## Pdcd6 Programmed cell death protein 6 in Rattus norvegicus

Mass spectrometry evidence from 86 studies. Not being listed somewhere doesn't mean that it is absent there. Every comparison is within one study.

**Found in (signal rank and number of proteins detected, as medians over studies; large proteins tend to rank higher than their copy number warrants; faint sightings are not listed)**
• atrial cardiomyocytes	rank 270 of 4400 (1 study)
• C6 cells	rank 210 of 1300 (1 study)
• NR8383 macrophages	rank 260 of 1300 (1 study)
• prostate	rank 650 of 3900 (1 study)
• bronchoalveolar lavage fluid	rank 360 of 1100 (1 study)
• cerebral cortex	rank 690 of 3900 (1 study)
• INS-1E cells	rank 1100 of 10000 (1 study)
• NR8383 cells	rank 690 of 3700 (2 studies, 240 to 1100)
• glomerulus	rank 920 of 6200 (1 study)
• cultured neuronal cells	rank 980 of 6300 (1 study)
• RCS cells	rank 810 of 3400 (1 study)
• astrocytes	rank 840 of 3700 (1 study)
• lung	rank 1000 of 5100 (3 studies, 890 to 1400)
• bone marrow mesenchymal stromal cells	rank 1400 of 7300 (1 study)
• kidney tubules	rank 1300 of 5900 (1 study)
• spinal cord	rank 1300 of 5500 (4 studies, 540 to 1500)
• cardiomyocytes	rank 1100 of 3500 (4 studies, 840 to 1400)
• urine	rank 810 of 1900 (1 study)
• frontal cortex	rank 1500 of 5800 (2 studies, 460 to 2500)
• INS-1 cells	rank 1400 of 5000 (1 study)
• brain	rank 1100 of 3300 (8 studies, middle half 1000 to 1400)
• INS-1 832/13 cells	rank 1200 of 3200 (1 study)
• cortical neurons	rank 1400 of 4700 (1 study)
• kidney	rank 1300 of 4000 (6 studies, 1000 to 1500)
• heart ventricle	rank 980 of 2100 (1 study)
• PC12 cells	rank 1300 of 3600 (3 studies, 520 to 1300)
• trigeminal ganglion	rank 1500 of 4800 (1 study)
• testis	rank 1200 of 3000 (4 studies, 1100 to 1500)
• hippocampus	rank 1600 of 5200 (6 studies, 960 to 2600)
• colon	rank 960 of 1800 (1 study)
• spleen	rank 1200 of 2600 (1 study)
• heart	rank 1500 of 4200 (6 studies, 800 to 2100)
• thymus	rank 1500 of 3800 (1 study)
• cardiac fibroblasts	rank 1300 of 2800 (1 study)
• biotube graft	rank 970 of 1600 (1 study)
• oligodendrocyte precursor cells	rank 1500 of 3400 (1 study)
• medial amygdala	rank 1800 of 4500 (1 study)
• liver	rank 1600 of 3300 (12 studies, middle half 1400 to 1600)
• skeletal muscle	rank 1600 of 3400 (1 study)
• ovary	rank 1400 of 2400 (1 study)
• spinal dorsal horn	rank 1200 of 1700 (1 study)
• heart left ventricle	rank 1800 of 3600 (2 studies, 1300 to 2200)
• visual cortex	rank 1300 of 1900 (1 study)
• submandibular gland	rank 2100 of 4700 (1 study)
• lateral septum	rank 1900 of 3800 (1 study)
• neocortex	rank 1900 of 3300 (1 study)
• right atrium	rank 2600 of 5700 (1 study)
• heart primordium	rank 2900 of 7200 (1 study)
• right ventricle	rank 2500 of 5300 (1 study)
• nucleus accumbens	rank 2700 of 5900 (2 studies, 2600 to 2800)
• cardiomyocyte-neuron co-culture	rank 1700 of 2500 (1 study)
• cerebellar white matter	rank 2400 of 4900 (1 study)
• left ventricle	rank 2600 of 5400 (1 study)
• left atrium	rank 2600 of 5600 (1 study)
• neurointermediate lobe of pituitary	rank 3400 of 7400 (2 studies, 3300 to 3500)
• cerebellum molecular layer	rank 2900 of 5100 (1 study)
• spermatids	rank 2700 of 4200 (1 study)
• Sertoli cells	rank 2800 of 4400 (1 study)
• medial prefrontal cortex	rank 3000 of 4500 (1 study)
• spermatocytes	rank 3000 of 4300 (1 study)
• primitive heart tube	rank 3900 of 7100 (1 study)

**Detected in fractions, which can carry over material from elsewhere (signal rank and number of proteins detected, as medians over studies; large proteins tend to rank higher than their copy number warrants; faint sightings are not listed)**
• INS-1E cells, cytoplasm	rank 660 of 6800 (1 study)

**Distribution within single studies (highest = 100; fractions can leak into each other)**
• brain 100, lung 94, testis 77, spleen 48, down to skeletal muscle 24
• fractions of INS-1E cells: cytoplasm 100, whole 41, nucleus 10, membranes 2

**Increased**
• angiotumoroids of primary rat breast tumor cells co-cultured with adipose-derived microvascular fragments in low-attachment culture vs spheroids of primary rat breast tumor cells grown in low-attachment culture | angiotumoroid (tumor cells plus microvascular fragments) vs tumor cell spheroid | 1.5× (n=4)
• membrane-enriched fraction of rat L6 myoblast cell line differentiated into myotubes | 7-day myotubes vs undifferentiated myoblasts | 1.4× (n=3)

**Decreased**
• colonic epithelial cells isolated from male Wistar Munich rats | bile acid diet (1% w/w, 10 days) vs control diet | 1.4× (n=5)

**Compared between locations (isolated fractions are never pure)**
• Rattus norvegicus brain | synaptic vesicle fraction vs synaptosome fraction | 4.3× lower (n=3)
• Rattus norvegicus | brain vs liver | 1.9× higher (n=3)
• femoral bone tissue of rats | defect callus with scaffold vs contralateral bone, diabetic rats, 21 days | 1.3× lower (n=4)
• Rattus norvegicus INS-1E cells | cytoplasm vs total lysate | 1.9× higher (n=3)
• Rattus norvegicus INS-1E cells | membrane fraction vs total lysate | 23× lower (n=3)
• Rattus norvegicus INS-1E cells | nucleus vs total lysate | 4.2× lower (n=3)
• Rattus norvegicus | liver vs brain | 3.4× lower (n=8, technical repeats)
• Rattus norvegicus | testis vs liver, both fresh frozen | 1.9× higher (n=4)